Col5a2 (Collagen alpha-2(V) chain) in Mus musculus

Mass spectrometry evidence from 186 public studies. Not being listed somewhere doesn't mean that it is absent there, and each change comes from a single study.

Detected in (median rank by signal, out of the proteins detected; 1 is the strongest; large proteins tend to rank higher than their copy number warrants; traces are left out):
cornea | rank 20 of 1100 (1 study)
fibroblasts | rank 130 of 7900 (1 study)
lung fibroblasts | rank 230 of 7100 (1 study)
sciatic nerve | rank 460 of 6400 (5 studies, 130 to 690)
small mesenteric artery | rank 190 of 1100 (1 study)
periodontal ligament | rank 130 of 500 (1 study)
paw skin | rank 510 of 6900 (2 studies, 380 to 630)
skin fibroblasts | rank 450 of 5400 (1 study)
muscle-tendon junction | rank 370 of 3400 (1 study)
tendon | rank 420 of 3000 (2 studies, 150 to 700)
amniotic fluid | rank 180 of 530 (1 study)
tenocytes | rank 620 of 6200 (1 study)
back skin dermis | rank 340 of 1900 (1 study)
adipose tissue | rank 780 of 6500 (1 study)
soleus muscle | rank 650 of 4200 (5 studies, 360 to 850)
flexor digitorum brevis muscle | rank 420 of 1700 (1 study)
podocytes | rank 900 of 7400 (1 study)
urine | rank 250 of 580 (3 studies, 220 to 500)
tibialis anterior muscle | rank 640 of 3000 (1 study)
dorsal root ganglion | rank 1100 of 8800 (2 studies)
thoracic aorta | rank 1100 of 7900 (1 study)
blood plasma | rank 580 of 2400 (1 study)
middle cerebral artery | rank 390 of 1100 (1 study)
calvarial osteoblasts | rank 840 of 4800 (1 study)
NCU10K cells | rank 760 of 3600 (1 study)
extensor digitorum longus muscle | rank 740 of 3400 (2 studies, 700 to 770)
ear dermis | rank 610 of 2000 (1 study)
embryonic fibroblasts | rank 1100 of 6400 (23 studies, middle half 580 to 1800)
CLU177 cells | rank 910 of 4100 (1 study)
quadriceps muscle | rank 780 of 2600 (2 studies, 290 to 1300)
epididymal white adipose tissue | rank 1200 of 5500 (4 studies, 670 to 2000)
NIH-3T3 cells | rank 1200 of 5300 (4 studies, 670 to 2600)
lung tumor | rank 1200 of 5500 (1 study)
pericytes | rank 1200 of 5000 (1 study)
brown adipose tissue | rank 1400 of 6000 (3 studies, 800 to 3800)
triceps brachii muscle | rank 780 of 2000 (1 study)
jejunum | rank 1300 of 5400 (3 studies, 550 to 6400)
MEF cells | rank 1300 of 5100 (1 study)
subcutaneous white adipose tissue | rank 1500 of 6100 (3 studies, 160 to 1900)
Pfa1 embryonic fibroblasts | rank 990 of 2800 (1 study)
skeletal muscle | rank 1100 of 3200 (10 studies, middle half 850 to 1300)
pulmonary artery smooth muscle cells | rank 920 of 2200 (1 study)
forepaw | rank 1200 of 3500 (1 study)
cortical astrocytes | rank 1600 of 6500 (1 study)
3T3-L1 adipocytes | rank 1100 of 3000 (1 study)
skin | rank 1100 of 2600 (4 studies, 68 to 4600)
TtT/GF cells | rank 1000 of 2000 (1 study)
blood myeloid cells | rank 1900 of 6000 (1 study)
lymph node fibroblastic reticular cells | rank 1300 of 2800 (1 study)
lung | rank 2200 of 7900 (7 studies, 300 to 4100)
muscle | rank 1500 of 3500 (2 studies, 840 to 2200)
colon | rank 2200 of 7500 (3 studies, 480 to 4400)
Pfa1 cells | rank 1700 of 4100 (1 study)
back skin | rank 1600 of 3600 (1 study)
superior mesenteric artery | rank 1400 of 2400 (1 study)
intestine | rank 2500 of 7800 (2 studies, 1200 to 3800)
cerebrospinal fluid | rank 1300 of 2200 (1 study)
cecum | rank 2100 of 4200 (1 study)
pancreas | rank 2800 of 7400 (2 studies, 2200 to 3300)
C2C12 myotubes | rank 2400 of 5400 (2 studies, 2400 to 2500)
heart | rank 2300 of 4800 (10 studies, middle half 1600 to 2700)
aorta | rank 2200 of 4000 (4 studies, 420 to 3200)
left ventricle | rank 2500 of 5100 (2 studies, 1200 to 3700)
muscle stem cells | rank 3200 of 6900 (1 study)
heart left ventricle | rank 2800 of 5100 (1 study)
liver | rank 3000 of 5700 (7 studies, 1600 to 4400)
submandibular gland | rank 2400 of 3600 (1 study)
diaphragm | rank 3300 of 6100 (1 study)
sublingual gland | rank 2600 of 3900 (1 study)
ovary | rank 3500 of 6900 (2 studies, 1700 to 5400)
testis | rank 3500 of 6200 (2 studies, 1200 to 5800)
embryo head | rank 3900 of 7400 (1 study)
gonadal white adipocytes | rank 4000 of 7600 (1 study)
cardiac outflow tract | rank 3600 of 6200 (1 study)
distal colon | rank 3800 of 6000 (1 study)
pancreatic islets | rank 4300 of 7000 (2 studies, 3500 to 5000)
spinal cord neural stem cells | rank 3700 of 5400 (1 study)
proximal colon | rank 4000 of 5900 (1 study)
ileum | rank 4200 of 6100 (1 study)
N9 microglia | rank 4300 of 6300 (1 study)
kidney | rank 4700 of 7400 (5 studies, 680 to 6800)
C2C12 cells | rank 4900 of 7200 (1 study)

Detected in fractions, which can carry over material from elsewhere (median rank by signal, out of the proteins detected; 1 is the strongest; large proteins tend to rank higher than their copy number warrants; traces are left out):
dermal fibroblasts, culture medium | rank 15 of 510 (3 studies, 8 to 38)
3T3-J2 fibroblasts, culture medium | rank 27 of 1100 (1 study)
embryonic fibroblasts, culture medium | rank 63 of 2300 (2 studies, 11 to 120)
liver, extracellular matrix | rank 82 of 2800 (1 study)
fibroblasts, culture medium | rank 90 of 1900 (2 studies, 54 to 120)
astrocytes, culture medium | rank 120 of 3400 (1 study)
mouse embryonic fibroblasts, extracellular vesicles | rank 43 of 380 (1 study)
pancreas, extracellular matrix-enriched fraction | rank 85 of 1200 (1 study)
C2C12 myotubes, culture medium | rank 99 of 1200 (1 study)
prostate dorsolateral lobe, extracellular matrix | rank 110 of 1200 (1 study)
embryonic fibroblasts, chromatin gradient fraction 4 | rank 160 of 1900 (1 study)
HEp3 xenograft tumor, extracellular matrix (Homo sapiens with Mus musculus) | rank 54 of 180 (1 study)
C2C12 cells, extracellular vesicles | rank 110 of 540 (1 study)
MC3T3-E1 osteoblasts, extracellular vesicles | rank 130 of 650 (1 study)
primary myoblasts, cytoplasm | rank 320 of 3800 (1 study)
MC3T3-E1 cells, matrix vesicles | rank 250 of 1600 (1 study)
tail tendon, high salt/SDS extract | rank 250 of 1100 (1 study)
brain endothelial cells, culture medium | rank 360 of 2000 (1 study)
embryonic fibroblasts, membranes | rank 540 of 3700 (1 study)
heart, decellularized extracellular matrix | rank 620 of 2600 (1 study)
pancreatic cancer cells, culture medium | rank 680 of 2800 (1 study)
dermal microvascular endothelial cells, extracellular vesicles | rank 860 of 3300 (1 study)
hepatic stellate cells, cytosol | rank 910 of 3100 (1 study)
gonadal white adipocytes, culture medium | rank 1500 of 6900 (1 study)

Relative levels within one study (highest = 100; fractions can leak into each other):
subcutaneous white adipose tissue 100, skeletal muscle 37, large intestine 23, gonadal adipose tissue 22, down to stomach 21
sciatic nerve 100, paw skin 76, dorsal root ganglion 22

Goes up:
low-quality vs standard-quality feeder layer, medium at 16 h, in conditioned medium of lethally irradiated mouse 3T3-J2 fibroblast feeder cells: 4.2× (n=3)
angiotensin II infusion vs no angiotensin II, in control mice, in whole aorta of Srf-floxed mice treated with tamoxifen: 1.7× (n=6)
1 µM angiotensin II vs control, in small extracellular vesicles from mouse brain endothelial cells: 4.3× (n=3)
T-cadherin siRNA vs control siRNA, in C2C12 mouse myotubes: 1.8× (n=4)
Acly shRNA knockdown vs control, in mouse C3H10T1/2 cells: 1.6× (n=3)
Clpp knockout vs control, both with non-targeting siRNA, in immortalized mouse embryonic fibroblasts: 2.2× (n=3)
CLPP siRNA vs non-targeting control siRNA, in mouse embryonic fibroblasts: 1.9× (n=4)
CLPP siRNA vs control, both treated with 1.5 mM IMT for 48 h, in mouse embryonic fibroblasts: 2.2× (n=4)
8 weeks high-fat diet vs 8 weeks regular chow, in epididymal visceral white adipose tissue of mice: 3.6× (n=5)
4 weeks high-fat diet then 4 weeks chow vs 8 weeks regular chow, in epididymal visceral white adipose tissue of mice: 2.2× (n=5)
hepatocyte Tsc1 knockout vs wild type, in livers of adult female mice after 24 h fasting: 1.3× (n=4)
hepatocyte Tsc1 knockout with RagA GTP vs wild type, in livers of adult female mice after 24 h fasting: 2.5× (n=4)
advanced NASH (fibrotic) vs normal, in liver of mice: 5.2× (n=8)
bleomycin (21 days) vs PBS, in wild type, in lung of adult C57BL/6J mice: 2× (n=3)
Pkp2 conditional knockout vs control, in right ventricle of mice: 1.6× (n=5)
smooth muscle-specific LRP1 knockout vs wild type, in superior mesenteric artery of 14-week-old mice: 3.4× (n=4)
oim/oim vs wild type, C57BL/6J background, in tail tendon of 18-week-old female C57BL/6J mice, high-salt and SDS extract fraction: 3.8× (n=3)

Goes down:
50 uM H2O2 for 12 h vs untreated, in mouse 661W photoreceptor-derived cells: 1.4× (n=3)
high-fat diet vs regular chow diet, 6 months, in aorta of Ldlr-deficient mice: 1.8× (n=4)
Mtch2 siRNA knockdown vs control siRNA, in mitochondria isolated from immortalized mouse brown adipocytes differentiated in culture: 2.2× (n=4)
DSS colitis day 80 vs healthy, in decellularized extracellular matrix of colon from mice: 2.8× (n=5)
CYLD-deficient vs wild-type, day 4 of reprogramming, in mouse embryonic fibroblasts and early iPSC colonies during reprogramming with Yamanaka factors: 1.7× (n=3)
day 3 vs day 0 of reprogramming, wild-type, in mouse embryonic fibroblasts and early iPSC colonies during reprogramming with Yamanaka factors: 4.6× (n=3)
day 3 vs day 0 of reprogramming, CYLD-deficient, in mouse embryonic fibroblasts and early iPSC colonies during reprogramming with Yamanaka factors: 2.8× (n=3)
12.5 nM halofuginone (5 h) vs untreated, in eIF2α S/S cells, in mouse embryonic fibroblasts with wild-type eIF2α (S/S): 1.4× (n=2)
200 nM halofuginone (5 h) vs untreated, in eIF2α S/S cells, in mouse embryonic fibroblasts with wild-type eIF2α (S/S): 2.9× (n=2)
200 nM halofuginone (5 h) vs untreated, in eIF2α A/A cells, in mouse embryonic fibroblasts with non-phosphorylatable eIF2α (S51A, A/A): 2.5× (n=2)
Ube2d3 knockdown vs control shRNA, both after 3 h telomere uncapping at 37 °C, in TRF2ts Trf2-/-;p53-/- mouse embryonic fibroblasts: 1.7× (n=3)
Lonp1 siRNA knockdown (48 h) vs non-targeting siRNA, in immortalized mouse embryonic fibroblasts: 4.3× (n=3)
Lonp1 siRNA knockdown vs non-targeting siRNA, both in Clpp knockout cells, in immortalized mouse embryonic fibroblasts: 2.7× (n=3)
Dmxl1 and Dmxl2 double knockout vs control sgRNA, in conditioned Opti-MEM medium (secretome) of doxycycline-induced Cas9 mouse embryonic fibroblasts: 28× (n=5)
cardiac-specific Cox10 knockout vs wild type, in heart of young mice: 1.8× (n=5)
450 mOsm/l medium vs 350 mOsm/l control, both at 37 °C, in quiescent primary lung fibroblasts from mice, grown to confluence in culture: 2× (n=2)
32 °C vs 37 °C, both in 350 mOsm/l medium, in quiescent primary lung fibroblasts from mice, grown to confluence in culture: 1.5× (n=2)
day 21 vs day 7 of osteogenic differentiation, in matrix vesicles isolated from extracellular matrix of MC3T3-E1 mouse osteoblast cultures: 2.2× (n=3)
osmotic stress (sucrose 450 mosm/L, 24 h) vs control medium, both mock transfected, in mouse embryonic fibroblast (MEF) cells: 1.9× (n=5)
osmotic stress (sucrose 450 mosm/L, 24 h) vs control medium, both Bpgm knockdown, in mouse embryonic fibroblast (MEF) cells: 1.8× (n=5)
Erk1 R84S vs wild-type Erk1, day 3, in NIH3T3 mouse fibroblast stable clones expressing human Erk1: 2.9× (n=3)
Erk1 R84H vs wild-type Erk1, day 3, in NIH3T3 mouse fibroblast stable clones expressing human Erk1: 4.2× (n=3)
14-week-old vs 4-week-old females, in paw skin (dermis and epidermis) of C57BL/6J mice: 2.6× (n=4)
BSO for 14 h vs untreated, in Txnrd1 knockout cells, in mouse Pfa1 cells: 4.8× (n=5)

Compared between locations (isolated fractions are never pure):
dorsal spinal cord vs dorsal root ganglia, in Mus musculus: quantified only in DRG (n=6)
kidney vs brain, in Mus musculus: 2.5× higher (n=2)
lung vs liver, ZT10, in Mus musculus nuclear extract: 3.3× higher (n=3)
epithelial cell-enriched fraction vs whole jejunum tissue, in Mus musculus: 3.8× lower (n=9)

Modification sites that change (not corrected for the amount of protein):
S1282 phosphorylation (Q3U962): 450 mOsm/l medium vs 350 mOsm/l control, both at 37 °C, in quiescent primary lung fibroblasts from mice, grown to confluence in culture: 1.9× lower (n=2)
S1282 phosphorylation (Q3U962): 32 °C vs 37 °C, both in 350 mOsm/l medium, in quiescent primary lung fibroblasts from mice, grown to confluence in culture: 2.5× lower (n=2)